## Acylcarnitines in blood of fasting obese men before a placebo nasal spray

Healthy obese men in a crossover trial of single-dose intranasal oxytocin gave a fasting blood sample at the start of their placebo visit. Free carnitine and a panel of acylcarnitines were quantified by targeted LC-MS/MS. Acylcarnitines are the carnitine esters that shuttle fatty acids into mitochondria, and their levels in blood reflect how fatty acids are being oxidised.

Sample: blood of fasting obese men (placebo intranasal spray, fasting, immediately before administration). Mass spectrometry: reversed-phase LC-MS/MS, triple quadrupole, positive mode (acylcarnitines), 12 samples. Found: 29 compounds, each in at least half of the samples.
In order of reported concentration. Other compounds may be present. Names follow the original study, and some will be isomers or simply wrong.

rank	molecule	detected_in
1	Carnitine	12/12
2	CAR 2:0	12/12
3	CAR 3:0	12/12
4	CAR 10:0	12/12
5	CAR 5:0	12/12
6	CAR 4:0	12/12
7	CAR 18:1	12/12
8	CAR 8:1	12/12
9	CAR 10:1	12/12
10	CAR 16:0	12/12
11	CAR 18:0	12/12
12	CAR 5:0-DC	12/12
13	CAR 8:0	12/12
14	CAR 12:0	12/12
15	CAR 18:2	12/12
16	CAR 12:1	12/12
17	CAR 20:1	12/12
18	CAR 14:1	12/12
19	CAR 14:2	12/12
20	CAR 20:2	12/12
21	CAR 14:0	12/12
22	CAR 18:3	12/12
23	CAR 18:2;OH	12/12
24	CAR 16:1	12/12
25	CAR 20:4	12/12
26	CAR 14:0;OH	12/12
27	CAR 12:0;OH	12/12
28	CAR 16:0;OH	12/12
29	CAR 20:0	11/12

Free carnitine and acetylcarnitine account for most of the signal, with propionyl-, decanoyl-, isovaleryl- and butyrylcarnitine next in line. Long-chain and hydroxylated species such as CAR 16:0;OH are minor.